Sgs5bis – Sgs5bis, Drosophila melanogaster [Q9VEI6]

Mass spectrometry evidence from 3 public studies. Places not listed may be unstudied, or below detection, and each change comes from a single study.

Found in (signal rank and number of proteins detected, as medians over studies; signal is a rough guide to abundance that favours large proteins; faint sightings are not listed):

  prepupa [#610 of 6900 (1 study)]
  larva [#1900 of 5100 (2 studies, 1000 to 2800)]

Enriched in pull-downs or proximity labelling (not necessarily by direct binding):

  MIM-Emerald pull-down vs yw control pull-down, in anti-GFP pull-downs from salivary glands of third instar Drosophila melanogaster larvae: 3.6× (n=4)